== Transmembrane protein 160 (TMEM160) in Homo sapiens ==

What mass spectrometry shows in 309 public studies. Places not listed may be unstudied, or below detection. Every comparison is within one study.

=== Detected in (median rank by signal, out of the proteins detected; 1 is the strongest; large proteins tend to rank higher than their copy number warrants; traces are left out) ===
- Flp-In T-REx 293 cells: no. 780 of 8300 (1 study)
- CD4+ T cells: no. 1600 of 7700 (2 studies, 1200 to 1900)
- LS174T cells: no. 1500 of 6000 (1 study)
- MEG-01 cells: no. 1700 of 7300 (2 studies, 1100 to 2300)
- temporal cortex: no. 1500 of 4800 (2 studies, 1400 to 1500)
- PEO1 cells: no. 1700 of 6300 (1 study)
- brainstem: no. 1400 of 4000 (1 study)
- olfactory bulb: no. 1300 of 3300 (1 study)
- OV231 cells: no. 1900 of 7200 (1 study)
- BE(2)-C cells: no. 2000 of 7400 (1 study)
- 22Rv1 cells: no. 1800 of 6000 (3 studies, 1500 to 2000)
- occipital artery: no. 1500 of 4200 (1 study)
- temporal artery: no. 1500 of 4200 (1 study)
- CD8+ CAR-T cells: no. 1900 of 6400 (1 study)
- brain: no. 1700 of 4700 (3 studies, 710 to 3700)
- liver metastasis: no. 2100 of 7000 (1 study)
- CD4+ CAR-T cells: no. 1900 of 5100 (1 study)
- olfactory mucosa: no. 1600 of 3300 (1 study)
- adrenal gland: no. 2300 of 6900 (2 studies, 1500 to 3000)
- substantia nigra: no. 2000 of 5000 (2 studies, 1600 to 2300)
- trophectoderm-like cells: no. 2600 of 8600 (1 study)
- MV4-11 cells: no. 2400 of 6700 (3 studies, 2300 to 4000)
- entorhinal cortex: no. 2000 of 4800 (1 study)
- Huh7 cells: no. 2500 of 7600 (7 studies, 1400 to 5200)
- patient-derived tumoroids: no. 2400 of 6600 (1 study)
- leukemic stem/progenitor cells: no. 2700 of 7800 (1 study)
- T-REx-293 cells: no. 2900 of 8900 (1 study)
- iPSC-derived macrophages: no. 2900 of 9100 (1 study)
- QBI-293 cells: no. 2600 of 7000 (1 study)
- limbal epithelial stem cells: no. 2000 of 4100 (1 study)
- perirhinal cortex: no. 2300 of 4900 (1 study)
- peripheral blood mononuclear cells: no. 2600 of 6600 (1 study)
- H441 cells: no. 2800 of 7600 (1 study)
- U-87 MG cells: no. 2400 of 5500 (2 studies, 1500 to 3400)
- THP-1 macrophages: no. 2500 of 5600 (2 studies, 2300 to 2600)
- mobilized peripheral blood CD34+ cells: no. 3000 of 8300 (1 study)
- iPSC-derived neurons: no. 3000 of 8100 (3 studies, 2900 to 3300)
- microglia: no. 2900 of 7200 (1 study)
- NCI-H2030 cells: no. 2700 of 6200 (1 study)
- primary hepatocytes: no. 2500 of 5400 (2 studies, 2200 to 2800)
- H1299 cells: no. 3000 of 7500 (2 studies, 1200 to 4800)
- proximal tubular epithelial cells: no. 2700 of 6400 (1 study)
- LGG275 astrocytoma cells: no. 2500 of 5300 (1 study)
- KM12C cells: no. 2900 of 6800 (1 study)
- HMy2.C1R cells: no. 3100 of 7700 (1 study)
- HCT116 cells: no. 3300 of 8300 (5 studies, 2000 to 6000)
- HEK293 cells: no. 3100 of 7100 (22 studies, middle half 2400 to 3900)
- kidney tubules: no. 2500 of 5000 (1 study)
- T cells: no. 2500 of 4800 (2 studies, 2400 to 2600)
- Ramos cells: no. 3000 of 6800 (1 study)
- HepG2 cells: no. 3200 of 7400 (12 studies, middle half 2600 to 3500)
- neural stem cells: no. 3400 of 8400 (2 studies, 2900 to 4000)
- THP-1 cells: no. 2900 of 6100 (6 studies, 2200 to 3200)
- EA.hy926 cells: no. 3300 of 7900 (2 studies, 2600 to 4100)
- cerebral cortex: no. 2900 of 6100 (2 studies, 2400 to 3400)
- A431 cells: no. 2500 of 4400 (1 study)
- skin tumor: no. 3000 of 6500 (1 study)
- interventricular septum: no. 2800 of 5400 (1 study)
- prostate cancer cells: no. 3700 of 9600 (1 study)
- CA1 region of hippocampus: no. 2800 of 5300 (1 study)
- A549 cells (Homo sapiens with Influenza A virus): no. 3600 of 8800 (2 studies, 2600 to 4500)
- brain organoids (Homo sapiens with Oropouche virus): no. 2700 of 5200 (1 study)
- MCF7 cells: no. 3300 of 7500 (8 studies, middle half 3000 to 3900)
- induced neurons: no. 3400 of 7600 (3 studies, 1900 to 5000)
- SW480 cells: no. 3200 of 6900 (5 studies, 2200 to 3600)
- hippocampus: no. 2800 of 5300 (1 study)
- iPSC-derived astrocytes: no. 3200 of 6900 (2 studies, 3000 to 3400)
- SW620 cells: no. 3200 of 6700 (2 studies, 2800 to 3600)
- fibroblasts: no. 3400 of 7600 (1 study)
- PSN1 cells: no. 3700 of 8900 (1 study)
- astrocytes (Homo sapiens with Human immunodeficiency virus 1 with Severe acute respiratory syndrome coronavirus 2): no. 3000 of 5600 (1 study)
- KM12SM cells: no. 3300 of 6700 (1 study)
- SK-OV-3 cells: no. 2800 of 4800 (1 study)
- Hep3B2.1-7 cells: no. 3300 of 6600 (1 study)
- liver: no. 3000 of 5600 (5 studies, 2500 to 3900)
- anterior lens capsule: no. 3000 of 5500 (1 study)
- Jurkat cells: no. 3500 of 7500 (5 studies, 3200 to 4700)
- monocyte-derived macrophages: no. 2900 of 5100 (2 studies, 2800 to 3000)
- HT-29 cells: no. 3700 of 8300 (4 studies, 2400 to 5100)
- astrocytes (Homo sapiens with Severe acute respiratory syndrome coronavirus 2): no. 3100 of 5600 (1 study)
- blood neutrophils: no. 2600 of 3900 (2 studies, 1900 to 3200)
- hepatocytes: no. 2900 of 4800 (4 studies, 2300 to 3400)
- pancreatic duct-like organoids: no. 2700 of 4200 (1 study)
- prostate cancer organoids: no. 3500 of 7100 (1 study)
- thoracic aorta: no. 3500 of 6800 (1 study)
- NB4 cells: no. 3000 of 4900 (2 studies, 2700 to 3300)
- HEL cells: no. 3100 of 5500 (1 study)
- SH-SY5Y cells: no. 3900 of 8400 (5 studies, 3000 to 6300)
- lung adenocarcinoma cells: no. 3600 of 7100 (2 studies, 3400 to 3900)
- A549 cells: no. 3700 of 7300 (13 studies, middle half 3000 to 4100)
- induced hepatocytes: no. 3300 of 5900 (1 study)
- A549-ACE2 cells (Homo sapiens with Severe acute respiratory syndrome coronavirus 2): no. 3300 of 5700 (1 study)
- Huh7 cells (Homo sapiens with Severe acute respiratory syndrome coronavirus 2): no. 3800 of 7600 (1 study)
- liver spheroids: no. 3400 of 5900 (1 study)
- A549-ACE2 cells: no. 3300 of 5700 (1 study)
- dentate gyrus: no. 3100 of 4900 (1 study)
- A549-ACE2 cells (Homo sapiens with Severe acute respiratory syndrome-related coronavirus): no. 3300 of 5700 (1 study)
- astrocytes: no. 3300 of 5600 (1 study)
- MOLM-13 cells: no. 3900 of 7600 (2 studies, 3800 to 3900)
- ovarian tumor: no. 3900 of 7700 (2 studies, 2400 to 5500)
- skin: no. 3100 of 4700 (1 study)
- VCaP cells: no. 3600 of 6300 (2 studies, 2500 to 4700)
- HLE-B3 cells: no. 3100 of 4600 (1 study)
- N/TERT-1 keratinocytes: no. 3800 of 6900 (1 study)
- induced pluripotent stem cells: no. 4100 of 7900 (9 studies, middle half 3700 to 4900)
- SaOS-2 cells: no. 3400 of 5400 (2 studies, 1900 to 4900)
- A375 cells: no. 4100 of 8000 (3 studies, 3300 to 4700)
- SNU-423 cells: no. 3700 of 6600 (1 study)
- 293T cells: no. 4000 of 7600 (1 study)
- brain microvascular endothelial cells: no. 3600 of 5900 (2 studies, 2900 to 4300)
- K562 cells: no. 4000 of 7300 (7 studies, 2000 to 5900)
- iPSC-derived cardiomyocytes: no. 4400 of 8800 (2 studies, 4100 to 4600)
- 293T cells (Homo sapiens with Severe acute respiratory syndrome coronavirus 2): no. 4100 of 7600 (1 study)
- HL-60 cells: no. 3600 of 5700 (1 study)
- neutrophils: no. 3400 of 5000 (1 study)
- prefrontal cortex: no. 4400 of 8500 (1 study)
- germinal vesicle oocytes: no. 3700 of 6000 (1 study)
- HEK293T cells: no. 4100 of 7200 (12 studies, middle half 3400 to 4500)
- melanoma: no. 4200 of 7300 (1 study)
- HAP1 cells: no. 4100 of 7100 (6 studies, 3000 to 6200)
- OV81.2 cells: no. 4200 of 7200 (1 study)
- endothelial colony forming cells: no. 4500 of 8300 (1 study)
- craniopharyngioma: no. 3600 of 5300 (1 study)
- LNCaP cells: no. 4000 of 6600 (3 studies, 3000 to 5000)
- MDA-MB-231 cells: no. 4800 of 9300 (5 studies, 3900 to 6500)
- PC-3 cells: no. 4300 of 7200 (4 studies, 3300 to 6000)
- medulloblastoma: no. 4500 of 8200 (1 study)
- vertebra bone marrow: no. 3700 of 5400 (1 study)
- medulloblastoma tumor: no. 4600 of 8300 (1 study)
- skin organoid epidermis: no. 4300 of 7100 (1 study)
- A549 cells (Homo sapiens with Simian adenovirus Y25 with Severe acute respiratory syndrome coronavirus 2): no. 4100 of 6400 (1 study)
- MIA PaCa-2 cells: no. 4200 of 6800 (3 studies, 3500 to 4500)
- cortical organoids: no. 4000 of 6100 (1 study)
- DLD-1 cells: no. 4800 of 8900 (3 studies, 4200 to 6200)
- placenta barrier model: no. 4400 of 7000 (1 study)
- HUVEC: no. 4800 of 8500 (3 studies, 4000 to 6500)
- GSC456 glioblastoma stem cells: no. 4400 of 7000 (1 study)
- MCF10A cells: no. 4500 of 7300 (4 studies, 2000 to 5800)
- D283 Med cells: no. 5200 of 9600 (1 study)
- brain endothelial cells: no. 4900 of 8500 (1 study)
- SW1463 cells: no. 4900 of 8600 (1 study)
- RKO cells: no. 4200 of 6300 (2 studies, 3500 to 4800)
- MFM223 and MDA-MB-231 cells: no. 4400 of 6900 (1 study)
- iPSC-derived endothelial cells: no. 4300 of 6700 (1 study)
- kidney tubulointerstitium: no. 4400 of 6800 (1 study)
- OVCAR-3 cells: no. 5000 of 8700 (2 studies, 3300 to 6700)
- cultured cancer cells: no. 4900 of 8300 (1 study)
- glioma stem cells: no. 5000 of 8500 (2 studies, 3300 to 6700)
- BLM cells: no. 4800 of 7700 (1 study)
- breast tumor: no. 4500 of 6700 (1 study)
- LS180 cells: no. 5800 of 11000 (1 study)
- lung endothelial cells: no. 5200 of 8500 (1 study)
- NCI-H1975 cells: no. 5000 of 7900 (1 study)
- kidney endothelial cells: no. 5200 of 8500 (1 study)
- U937 cells: no. 4900 of 7300 (1 study)
- BT-549 cells: no. 4800 of 7200 (2 studies, 4700 to 5000)
- cardiac endothelial cells: no. 5200 of 8400 (1 study)
- HEK293 Flp-In cells: no. 5200 of 8400 (1 study)
- MDA-MB-468 cells: no. 5400 of 8800 (2 studies, 4700 to 6000)
- gastric cancer cell lines: no. 5000 of 7500 (1 study)
- aortic endothelial cells: no. 5400 of 8600 (1 study)
- NCI-H660 cells: no. 5800 of 9500 (1 study)
- embryoid bodies: no. 5000 of 7200 (1 study)
- liver endothelial cells: no. 5500 of 8400 (1 study)
- blood outgrowth endothelial cells: no. 5500 of 8300 (1 study)
- colorectal tumor: no. 5400 of 8000 (2 studies, 3900 to 6900)
- head and neck squamous cell carcinoma tumor: no. 5900 of 9200 (1 study)
- HaCaT cells: no. 5900 of 9000 (2 studies, 5600 to 6200)
- U2OS cells: no. 5900 of 8700 (3 studies, 2800 to 5900)
- SNU-C5 cells (Homo sapiens with Escherichia coli): no. 6200 of 9100 (1 study)
- 1321N1 cells: no. 7400 of 11000 (1 study)

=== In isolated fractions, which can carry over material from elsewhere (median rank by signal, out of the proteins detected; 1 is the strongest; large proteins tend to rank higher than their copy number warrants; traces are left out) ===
- HEK293 cells, mitochondria: no. 720 of 7000 (2 studies, 360 to 1100)
- HEK293T cells, mitochondria: no. 460 of 2700 (1 study)
- DOK cells, migrasomes: no. 650 of 2300 (1 study)
- U2OS cells, chromatin: no. 920 of 3100 (1 study)

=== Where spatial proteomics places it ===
- mitochondrion: U2OS cells, NCI-H1568 cells, NCI-H1975 cells, NCI-H2009 cells, Flp-In 293 cells, liver, HEK293 cells, SGBS adipocytes, THP-1 cells, iNeurons, A549 cells
- mitochondrial membrane: HCC827 cells, MCF7 cells, NCI-H322 cells, U251 cells

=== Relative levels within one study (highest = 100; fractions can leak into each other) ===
- thyroid cancer cells 100, breast cancer cell lines 66, upper aerodigestive tract cancer cell lines 65, liver cancer cell lines 62, down to autonomic ganglia cancer cell lines 31
- SK-BR-3 cells 100, BT-549 cells 63, HCC70 cells 53, MCF7 cells 52, down to LCC2 cells 41
- CAL-51 cells 100, HCC1419 cells 59, MCF7 cells 53, BT-20 cells 43, down to HCC38 cells 30
- RPMI-7951 cells 100, SH-4 cells 84, SK-MEL-1 cells 66, A375 cells 46, down to G-361 cells 24
- Jurkat cells 100, HEK293T cells 83, CAL-33 cells 42, SK-N-AS cells 39
- Huh7 cells 100, PLC/PRF/5 cells 93, HuH-1 cells 85, HLE cells 62, down to SNU-182 cells 35
- Huh7 cells 100, PLC/PRF/5 cells 92, HuH-1 cells 85, HLE cells 62, down to SNU-182 cells 35
- fractions of MDA-MB-231 cells: motile vesicles 100, blebbisomes 58, large extracellular vesicles 38, small extracellular vesicles 1

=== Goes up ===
- human 22Rv1 prostate cancer cells vs human RWPE-1 benign prostate epithelial cells; 22Rv1 prostate cancer cells vs benign RWPE-1 cells, both in MEM: 2.1-fold (n=3)
- human A673 Ewing sarcoma cells; 3D culture vs 2D adherent culture, control shGFP cells: 1.3-fold (n=3)
- human ASC/TERT1 adipose-derived mesenchymal stem cells carrying an empty vector; osteogenic induction for 14 days vs growth medium (day 0), mock control cells: 2.3-fold (n=3)
- adipocytes differentiated in culture from stromal vascular fraction cells of human subcutaneous adipose tissue; rosiglitazone vs solvent control: 3.1-fold (n=7)
- human HEK293 wild-type cells; hypoxia (1% O2, 1 week) vs normoxia (21% O2): 1.6-fold (n=3)
- human HMC3 microglial cells; Torin2 (24 h) vs DMSO: 1.6-fold (n=3)
- human HT-1080 fibrosarcoma cells; RSL3 vs vehicle (DMSO): 1.7-fold (n=3)
- human Huh7 hepatoma cells; MERS-CoV infection (24 h) vs mock: 1.3-fold (n=3)
- human induced pluripotent stem cells 201B7 vs human dermal fibroblasts HDF1388 in culture; iPSC 201B7 vs parental dermal fibroblasts: 2.7-fold (n=3)
- human KOLF2.1J iPSCs differentiated into neurons in culture; day 7 of neuronal differentiation vs undifferentiated iPSCs: 1.6-fold (n=5)
- human KOLF2.1J iPSCs differentiated into neurons in culture; day 14 of neuronal differentiation vs undifferentiated iPSCs: 1.8-fold (n=5)
- human KOLF2.1J iPSCs differentiated into neurons in culture; day 21 of neuronal differentiation vs undifferentiated iPSCs: 1.8-fold (n=5)
- human KOLF2.1J iPSCs differentiated into neurons in culture; day 28 of neuronal differentiation vs undifferentiated iPSCs: 1.8-fold (n=5)
- immortalized human KM155C25 skeletal muscle satellite cells; differentiation day 2 (48 h) vs proliferating myoblasts (day -1): 1.3-fold (n=3)
- immortalized human KM155C25 skeletal muscle satellite cells; differentiation day 4 (96 h) vs proliferating myoblasts (day -1): 1.4-fold (n=3)
- immune cell-depleted cell pellets (tumor, hepatocyte and stromal cells) from liver tissue of patients with hepatocellular carcinoma; hepatocellular carcinoma tumor vs adjacent non-tumorous liver: 2.9-fold (n=29)
- human MDA-MB-231 breast cancer cells; palbociclib (7 days) vs DMSO, in serum-containing medium: 1.3-fold (n=2)
- human OMM2.5 uveal melanoma cells expressing Cas9 with a doxycycline-inducible CDS2 sgRNA; doxycycline-induced CDS2 knockout vs DMSO vehicle: 1.9-fold (n=3)
- in vitro differentiated human SGBS adipocytes; 10 µM TBBPA vs DMSO (8 days): 1.9-fold (n=4)
- in vitro differentiated human SGBS adipocytes; 10 µM TCBPA vs DMSO (8 days): 1.6-fold (n=4)
- human UM-Chor1 chordoma cells expressing Cas9; TBXT-inhibiting DARPin D4 vs control DARPin E3_5, both with non-targeting sgRNA: 1.5-fold (n=3)

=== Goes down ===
- human clear cell renal cell carcinoma (ccRCC) cell line cells; STBD1 siRNA knockdown vs control siRNA: 1.7-fold (n=3)
- human HEK293 cells; COX6B1 knockout vs wild type: 1.5-fold (n=3)
- human HT-29 colorectal adenocarcinoma cells; 25 µM mitragynine (24 h) vs DMSO vehicle: 2.3-fold (n=5)
- human HT-29 colorectal adenocarcinoma cells; 50 µM mitragynine (24 h) vs DMSO vehicle: 1.8-fold (n=5)
- membrane proteins from human lung adenocarcinoma cell lines; CL1-5 cell line vs CL1-0 cell line: 1.6-fold (n=3)
- mitochondria isolated from human MOLM-13 Cas9-expressing leukemia cells; COX4I1 sgRNA vs control sgRNA: 1.6-fold (n=3)
- human PC3 prostate cancer cells vs human RWPE-1 benign prostate epithelial cells; PC3 prostate cancer cells vs benign RWPE-1 cells, both in MEM: 1.6-fold (n=3)
- human SH-SY5Y neuroblastoma cells; retinoic acid then retinoic acid plus TPA in 3% FBS for 6 days vs undifferentiated: 3.3-fold (n=3)

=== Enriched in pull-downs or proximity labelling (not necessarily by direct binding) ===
- anti-His pull-downs from human A549 lung carcinoma cells transfected with GFP-His-tagged constructs; NCAP-GFP-His pull-down vs GFP-His alone, both untreated: 2.4-fold (n=3)
- anti-p62 immunoprecipitates from human A549 cells vs IgG control immunoprecipitates from human A549 cells; p62 pull-down vs IgG control, untreated cells: 44-fold (n=4)
- anti-TMEM160 co-immunoprecipitation from human A549 lung adenocarcinoma cells; anti-TMEM160 co-IP vs no-antibody control: 48-fold (n=3)
- streptavidin pull-downs from human cells expressing miniTurbo-OPTN-GFP; biotin labeling vs no biotin, both after bafilomycin A1 pretreatment: 7.6-fold (n=4)
- streptavidin pull-downs of mitochondrial fractions from human cultured cells expressing TurboID (BF) fusions; ATP5A pull-down vs mitochondrial-targeted control, empty vector, DMSO: 3.5-fold (n=3)
- immunoprecipitates from human HCT116 colon carcinoma cells; anti-p62 immunoprecipitation vs IgG control, parental cells with DMSO: quantified only in WT p62 DMSO (n=4)
- immunoprecipitates from human HCT116 colon carcinoma cells; anti-p62 immunoprecipitation vs IgG control, parental cells with bafilomycin A1: quantified only in WT p62 BafA1 (n=4)
- immunoprecipitates from human HCT116 colon carcinoma cells; anti-p62 immunoprecipitation vs IgG control, trisomy 13 cells with DMSO: quantified only in 13/3 p62 DMSO (n=4)
- immunoprecipitates from human HCT116 colon carcinoma cells; anti-p62 immunoprecipitation vs IgG control, trisomy 13 cells with bafilomycin A1: quantified only in 13/3 p62 BafA1 (n=4); this study has 2 more such comparisons
- anti-FLAG pull-downs from human HEK293 cells; COX4-FLAG pull-down vs untagged control: quantified only in COX4-FLAG WT (n=3)
- anti-FLAG pull-downs of mitochondria from human HEK293 Flp-In T-REx cells; FLAG-TOM20 pull-down vs control pull-down: 2.7-fold (n=4)
- streptavidin pull-downs of biotinylated proteins from human HEK-293T cells transduced with lentiviral constructs; TurboID::SQSTM1 pull-down vs TurboID alone: 3-fold (n=4)
- anti-Flag pull-downs from human HEK293T cells; Flag-p62 pull-down vs empty vector pull-down: quantified only in Flag-p62 (n=3)
- anti-His pull-downs from human HEK293T Flp-In T-REx cells after DSP cross-linking and digitonin lysis; AFG3L2-His pull-down vs cells without His-tagged bait: 5.7-fold (n=4)
- anti-His pull-downs from human HEK293T Flp-In T-REx cells after DSP cross-linking and digitonin lysis; AFG3L2 E408Q-His pull-down vs cells without His-tagged bait: 3.4-fold (n=4)
- anti-His magnetic bead pull-downs from lysates of human Huh7 cells; His-VHHp62 pull-down vs beads without VHHp62: 560-fold (n=3)
- nuclear anti-HSL immunoprecipitates from human preadipocytes vs nuclear anti-IgG immunoprecipitates from human preadipocytes; nuclear HSL immunoprecipitation vs IgG control: quantified only in HSL IP (n=3)
- streptavidin pull-downs of biotinylated proteins from human RKO cells expressing TurboID-TRIM52 vs streptavidin pull-downs of biotinylated proteins from human RKO cells expressing TurboID-EGFP; TurboID-TRIM52 pull-down vs TurboID-EGFP pull-down, both untreated: quantified only in TRIM52 untreated (n=3)
- streptavidin pull-downs of biotinylated proteins from human RPE1 cells stably expressing mCherry-p62; miniTurbo-mCherry-p62 proximity labelling vs mCherry-p62 without miniTurbo: 5.2-fold (n=4)
- biotin-azide Neutravidin pull-downs of photo-crosslinked probe-labelled proteins from human SJSA-1 cells; OB-b3 probe (1 µM) vs null probe (20 µM): quantified only in OB-b3 probe (n=4)
- biotin-azide Neutravidin pull-downs of photo-crosslinked probe-labelled proteins from human SJSA-1 cells; OP-1 probe (10 µM) vs null probe (20 µM): quantified only in OP-1 probe (n=4)
- biotin-azide Neutravidin pull-downs of photo-crosslinked probe-labelled proteins from human SJSA-1 cells; PP-2 probe (5 µM) vs null probe (20 µM): quantified only in PP-2 probe (n=4)

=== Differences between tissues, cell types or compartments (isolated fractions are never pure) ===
- extracellular vesicles isolated by density gradient from postmortem brain tissue of individuals with Alzheimer's disease; density fraction 7 (mitochondria-enriched EVs) vs fraction 4 (endo-lysosomal-enriched EVs): 3.8-fold higher (n=8)
- Homo sapiens CD4+ T cells; nucleus vs cytosol, resting cells: 5.3-fold higher (n=3)
- Homo sapiens; HLE cells vs PH5CH hepatocytes: 1.5-fold higher (n=3)
- Homo sapiens iPSC-derived cortical neurons; neurites vs somata, wild-type ZNF804A: 1.9-fold lower (n=5)
- Homo sapiens; liver sinusoidal endothelial cells vs hepatocytes: 12-fold lower (n=3)
- extracellular vesicles from human MDA-MB-231 breast cancer cells; MoVes vs small EVs: 310-fold higher (n=3)
- human neural stem cells; nucleus vs whole cell input: 1.8-fold lower (n=4)
- Homo sapiens; PC3 vs 22RV1 cells, both vehicle controls in full medium: 4.2-fold lower (n=2)

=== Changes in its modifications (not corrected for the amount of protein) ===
- S48 phosphorylation (Q9NX00): human RPE-1 retinal pigment epithelial cells; DYRK1A(WT)-SFB overexpression vs parental: 2.5-fold higher (n=4)
- S48 phosphorylation (Q9NX00): human RPE-1 retinal pigment epithelial cells; kinase-dead DYRK1A(K188R)-SFB vs wild-type DYRK1A-SFB overexpression: 2.4-fold lower (n=4)